LOC100816737, Pyruvate dehydrogenase E1 component subunit alpha in Glycine max

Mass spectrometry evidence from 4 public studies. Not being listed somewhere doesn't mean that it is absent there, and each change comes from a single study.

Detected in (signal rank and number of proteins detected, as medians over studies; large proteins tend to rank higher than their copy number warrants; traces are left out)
* leaf [#900 of 7200 (1 study)]
* root [#1200 of 5500 (1 study)]
* radicle [#1400 of 3100 (1 study)]
* alternative protein food [#2900 of 4300 (1 study)]